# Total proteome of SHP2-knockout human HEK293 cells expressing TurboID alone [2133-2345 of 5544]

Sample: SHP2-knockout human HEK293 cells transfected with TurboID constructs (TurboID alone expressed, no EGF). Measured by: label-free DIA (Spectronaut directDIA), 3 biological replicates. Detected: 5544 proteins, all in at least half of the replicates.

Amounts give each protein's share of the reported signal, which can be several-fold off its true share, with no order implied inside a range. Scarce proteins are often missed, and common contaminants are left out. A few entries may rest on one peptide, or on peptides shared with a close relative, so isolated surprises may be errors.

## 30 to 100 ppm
symbol	protein id	name
A0A1W2PRB8	A0A1W2PRB8	Cofactor required for Sp1 transcriptional activation subunit 6
ABHD14B	Q96IU4	Putative protein-lysine deacylase ABHD14B
ABI2	Q9NYB9	Abl interactor 2
ACIN1	S4R3H4	Apoptotic chromatin condensation inducer in the nucleus
ACOX1	Q15067	Peroxisomal acyl-coenzyme A oxidase 1
ACSS1	Q9NUB1	Acetyl-coenzyme A synthetase 2-like, mitochondrial
ACTBL2	Q562R1	Beta-actin-like protein 2
ACYP1	P07311	Acylphosphatase-1
ADPGK	Q9BRR6	ADP-dependent glucokinase
ADRM1	Q16186	Proteasomal ubiquitin receptor ADRM1
AFDN	P55196	Afadin
AGPAT1	Q99943	1-acyl-sn-glycerol-3-phosphate acyltransferase alpha
AIF1L	Q9BQI0	Allograft inflammatory factor 1-like
ANAPC1	Q9H1A4	Anaphase-promoting complex subunit 1
ANKFY1	Q9P2R3	Rabankyrin-5
AP3D1	O14617	AP-3 complex subunit delta-1
AQR	O60306	RNA helicase aquarius
ARL2	P36404	ADP-ribosylation factor-like protein 2
ARRB2	P32121	Beta-arrestin-2
ASCC2	Q9H1I8	Activating signal cointegrator 1 complex subunit 2
ATL3	Q6DD88	Atlastin-3
ATP6AP1	Q15904	V-type proton ATPase subunit S1
BACC1	Q8IXM2	BPTF-associated chromatin complex component 1
BAG3	O95817	BAG family molecular chaperone regulator 3
BICD2	Q8TD16	Protein bicaudal D homolog 2
BST2	Q10589	Bone marrow stromal antigen 2
BUD31	P41223	Protein BUD31 homolog
BZW2	Q9Y6E2	eIF5-mimic protein 1
C2CD5	Q86YS7	C2 domain-containing protein 5
C8orf33	Q9H7E9	UPF0488 protein C8orf33
CAPG	P40121	Macrophage-capping protein
CAPNS1	P04632	Calpain small subunit 1
CBX5	P45973	Chromobox protein homolog 5
CCDC50	Q8IVM0	Coiled-coil domain-containing protein 50
CDC16	Q13042	Cell division cycle protein 16 homolog
CDC73	Q6P1J9	Parafibromin
CDIPT	O14735	CDP-diacylglycerol--inositol 3-phosphatidyltransferase
CEP131	Q9UPN4	Centrosomal protein of 131 kDa
CHEK2	O96017	Serine/threonine-protein kinase Chk2
CHMP2A	O43633	Charged multivesicular body protein 2a
CLASP1	Q7Z460	CLIP-associating protein 1
CLTA	P09496	Clathrin light chain A
CNIH4	Q9P003	Protein cornichon homolog 4
CNN2	Q99439	Calponin-2
COLGALT1	Q8NBJ5	Procollagen galactosyltransferase 1
CRELD2	Q6UXH1	Protein disulfide isomerase CRELD2
CTR9	Q6PD62	RNA polymerase-associated protein CTR9 homolog
CYFIP2	Q96F07	Cytoplasmic FMR1-interacting protein 2
DBN1	Q16643	Drebrin
DCTN4	Q9UJW0	Dynactin subunit 4
DDB2	Q92466	DNA damage-binding protein 2
DDX20	Q9UHI6	Probable ATP-dependent RNA helicase DDX20
DDX27	Q96GQ7	Probable ATP-dependent RNA helicase DDX27
DDX47	Q9H0S4	Probable ATP-dependent RNA helicase DDX47
DGUOK	Q16854	Deoxyguanosine kinase, mitochondrial
DHRS4	Q9BTZ2	Dehydrogenase/reductase SDR family member 4
DMAC1	Q96GE9	Distal membrane-arm assembly complex protein 1
DPM3	Q9P2X0	Dolichol-phosphate mannosyltransferase subunit 3
DPYD	Q12882	Dihydropyrimidine dehydrogenase [NADP(+)]
DRAP1	Q14919	Dr1-associated corepressor
DTD1	Q8TEA8	D-aminoacyl-tRNA deacylase 1
DYNC1LI2	O43237	Cytoplasmic dynein 1 light intermediate chain 2
ECSIT	Q9BQ95	Evolutionarily conserved signaling intermediate in Toll pathway, mitochondrial
EHD4	Q9H223	EH domain-containing protein 4
EIF2B2	P49770	Translation initiation factor eIF2B subunit beta
ELMOD2	Q8IZ81	ELMO domain-containing protein 2
ELOB	Q15370	Elongin-B
EMC3	Q9P0I2	ER membrane protein complex subunit 3
EMC8	O43402	ER membrane protein complex subunit 8
EPB41L3	A8K968	Band 4.1-like protein 3
ERGIC2	Q96RQ1	Endoplasmic reticulum-Golgi intermediate compartment protein 2
EXOSC2	Q13868	Exosome complex component RRP4
EXOSC8	Q96B26	Exosome complex component RRP43
FAM3C	Q92520	Protein FAM3C
FANCI	Q9NVI1	Fanconi anemia group I protein
FAS	P25445	Tumor necrosis factor receptor superfamily member 6
FN3K	Q9H479	Fructosamine-3-kinase
FN3KRP	Q9HA64	Ketosamine-3-kinase
FNIP1	Q8TF40	Folliculin-interacting protein 1
GAMT	Q14353	Guanidinoacetate N-methyltransferase
GBE1	Q04446	1,4-alpha-glucan-branching enzyme
GCLC	P48506	Glutamate--cysteine ligase catalytic subunit
GCLM	P48507	Glutamate--cysteine ligase regulatory subunit
GDAP1	Q8TB36	Ganglioside-induced differentiation-associated protein 1
GLG1	Q92896	Golgi apparatus protein 1
GLIPR2	Q9H4G4	Golgi-associated plant pathogenesis-related protein 1
GMDS	O60547	GDP-mannose 4,6 dehydratase
GPAT4	Q86UL3	Glycerol-3-phosphate acyltransferase 4
GRN	P28799	Progranulin
GSK3A	P49840	Glycogen synthase kinase-3 alpha
GTF3C4	Q9UKN8	General transcription factor 3C polypeptide 4
H3-7	Q5TEC6	Histone H3-7
HCCS	P53701	Holocytochrome c-type synthase
HSCB	Q8IWL3	Iron-sulfur cluster co-chaperone protein HscB
INTS2	Q9H0H0	Integrator complex subunit 2
IPO9	Q96P70	Importin-9
IRF2BP2	Q7Z5L9	Interferon regulatory factor 2-binding protein 2
ISOC1	Q96CN7	Isochorismatase domain-containing protein 1
KGD4	P82909	Alpha-ketoglutarate dehydrogenase component 4
KIF4A	O95239	Chromosome-associated kinesin KIF4A
KIFC1	Q9BW19	Kinesin-like protein KIFC1
KRI1	Q8N9T8	Protein KRI1 homolog
KRR1	Q13601	KRR1 small subunit processome component homolog
LAGE3	Q14657	EKC/KEOPS complex subunit LAGE3
LAMC1	P11047	Laminin subunit gamma-1
LPP	Q93052	Lipoma-preferred partner
LSM12	Q3MHD2	Protein LSM12
LYN	P07948	Tyrosine-protein kinase Lyn
MACF1	H3BPE1	\Microtubule-actin cross-linking factor 1, isoforms 1/2/3/5
MEPCE	Q7L2J0	7SK snRNA methylphosphate capping enzyme
MICALL1	Q8N3F8	MICAL-like protein 1
MOB1A	Q9H8S9	MOB kinase activator 1A
MOCS3	O95396	Adenylyltransferase and sulfurtransferase MOCS3
MPG	P29372	DNA-3-methyladenine glycosylase
MRPL1	Q9BYD6	Large ribosomal subunit protein uL1m
MRPL17	Q9NRX2	Large ribosomal subunit protein bL17m
MRPL50	Q8N5N7	Large ribosomal subunit protein mL50
MRPS12	O15235	Small ribosomal subunit protein uS12m
MRPS33	Q9Y291	Small ribosomal subunit protein mS33
MSH3	P20585	DNA mismatch repair protein Msh3
MT-ATP8	P03928	ATP synthase F(0) complex subunit 8
NAPG	Q99747	Gamma-soluble NSF attachment protein
NCAPG	Q9BPX3	Condensin complex subunit 3
NDUFB1	O75438	NADH dehydrogenase [ubiquinone] 1 beta subcomplex subunit 1
NDUFS8	O00217	NADH dehydrogenase [ubiquinone] iron-sulfur protein 8, mitochondrial
NELFCD	Q8IXH7	Negative elongation factor C/D
NEMF	O60524	Ribosome quality control complex subunit NEMF
NIBAN1	Q9BZQ8	Protein Niban 1
NIT1	Q86X76	Deaminated glutathione amidase
NOP10	Q9NPE3	H/ACA ribonucleoprotein complex subunit 3
NUBP1	P53384	Cytosolic Fe-S cluster assembly factor NUBP1
NUDCD1	Q96RS6	NudC domain-containing protein 1
NUDT10/NUDT11	Q8NFP7	Diphosphoinositol polyphosphate phosphohydrolase 3-alpha
OSGEP	Q9NPF4	tRNA N6-adenosine threonylcarbamoyltransferase
OXSM	Q9NWU1	3-oxoacyl-[acyl-carrier-protein] synthase, mitochondrial
PAIP1	Q9H074	Polyadenylate-binding protein-interacting protein 1
PALS2	Q9NZW5	Protein PALS2
PCK2	Q16822	Phosphoenolpyruvate carboxykinase [GTP], mitochondrial
PHF2	O75151	Lysine-specific demethylase PHF2
PIGT	Q969N2	GPI-anchor transamidase component PIGT
PIP4K2C	Q8TBX8	Phosphatidylinositol 5-phosphate 4-kinase type-2 gamma
PIR	O00625	Pirin
PLOD3	O60568	Multifunctional procollagen lysine hydroxylase and glycosyltransferase LH3
PLXNB2	O15031	Plexin-B2
PPM1F	P49593	Protein phosphatase 1F
PPP1R12A	O14974	Protein phosphatase 1 regulatory subunit 12A
PPP1R8	Q12972	Nuclear inhibitor of protein phosphatase 1
PPP6R3	Q5H9R7	Serine/threonine-protein phosphatase 6 regulatory subunit 3
PRKAR2B	P31323	cAMP-dependent protein kinase type II-beta regulatory subunit
PRPF38A	Q8NAV1	Pre-mRNA-splicing factor 38A
PRRC2B	Q5JSZ5	Protein PRRC2B
PSMG1	O95456	Proteasome assembly chaperone 1
PTBP3	O95758	Polypyrimidine tract-binding protein 3
PTGR1	Q14914	Prostaglandin reductase 1
PURA	Q00577	Transcriptional activator protein Pur-alpha
PUS1	Q9Y606	Pseudouridylate synthase 1 homolog
PUS7	Q96PZ0	Pseudouridylate synthase 7 homolog
PYCR3	Q53H96	Pyrroline-5-carboxylate reductase 3
RAD21	O60216	Double-strand-break repair protein rad21 homolog
RBBP6	Q7Z6E9	E3 ubiquitin-protein ligase RBBP6
RDH13	Q8NBN7	Retinol dehydrogenase 13
RDH14	Q9HBH5	Retinol dehydrogenase 14
RFC4	P35249	Replication factor C subunit 4
RPA3	P35244	Replication protein A 14 kDa subunit
RRM2B	Q7LG56	Ribonucleoside-diphosphate reductase subunit M2 B
RTCA	O00442	RNA 3'-terminal phosphate cyclase
S100A16	Q96FQ6	Protein S100-A16
SCAMP2	O15127	Secretory carrier-associated membrane protein 2
SDCBP	G5EA09	\Syndecan binding protein (Syntenin), isoform CRA_a\
SDHC	Q99643	Succinate dehydrogenase cytochrome b560 subunit, mitochondrial
SDHD	O14521	Succinate dehydrogenase [ubiquinone] cytochrome b small subunit, mitochondrial
SELENBP1	Q13228	Methanethiol oxidase
SF3B5	Q9BWJ5	Splicing factor 3B subunit 5
SHTN1	A0MZ66	Shootin-1
SLC35B2	Q8TB61	Adenosine 3'-phospho 5'-phosphosulfate transporter 1
SLC38A2	Q96QD8	Sodium-coupled neutral amino acid symporter 2
SLC39A14	Q15043	Metal cation symporter ZIP14
SLC4A1AP	Q9BWU0	Kanadaptin
SMAP1	Q8IYB5	Stromal membrane-associated protein 1
SOD1	P00441	Superoxide dismutase [Cu-Zn]
SQSTM1	Q13501	Sequestosome-1
STK26	Q9P289	Serine/threonine-protein kinase 26
STRN	O43815	Striatin
TARS2	Q9BW92	Threonine--tRNA ligase, mitochondrial
TASOR	Q9UK61	Protein TASOR
TBL1XR1	Q9BZK7	F-box-like/WD repeat-containing protein TBL1XR1
TCEB3	A0A024RAC6	Elongin-A
TET2	Q6N021	Methylcytosine dioxygenase TET2
THNSL1	Q8IYQ7	Threonine synthase-like 1
THOC5	Q13769	THO complex subunit 5
TIMMDC1	Q9NPL8	Complex I assembly factor TIMMDC1, mitochondrial
TKFC	Q3LXA3	Triokinase/FMN cyclase
TMED4	Q7Z7H5	Transmembrane emp24 domain-containing protein 4
TMEM11	P17152	Transmembrane protein 11, mitochondrial
TMUB1	Q9BVT8	Transmembrane and ubiquitin-like domain-containing protein 1
TOLLIP	Q9H0E2	Toll-interacting protein
TOR1AIP2	Q8NFQ8	Torsin-1A-interacting protein 2
TPP2	P29144	Tripeptidyl-peptidase 2
TRA2A	Q13595	Transformer-2 protein homolog alpha
TRABD	Q9H4I3	TraB domain-containing protein
TRIR	Q9BQ61	Telomerase RNA component interacting RNase
TSR1	Q2NL82	Pre-rRNA-processing protein TSR1 homolog
TXNL4A	P83876	Thioredoxin-like protein 4A
UBE3A	Q05086	Ubiquitin-protein ligase E3A
UNC45A	Q9H3U1	Protein unc-45 homolog A
UNG	P13051	Uracil-DNA glycosylase
USP15	Q9Y4E8	Ubiquitin carboxyl-terminal hydrolase 15
VTI1A	Q96AJ9	Vesicle transport through interaction with t-SNAREs homolog 1A
WDFY1	Q8IWB7	WD repeat and FYVE domain-containing protein 1
WDR33	Q9C0J8	pre-mRNA 3' end processing protein WDR33
ZC3H14	Q6PJT7	Zinc finger CCCH domain-containing protein 14
ZC3H18	Q86VM9	Zinc finger CCCH domain-containing protein 18
ZMYM4	Q5VZL5	Zinc finger MYM-type protein 4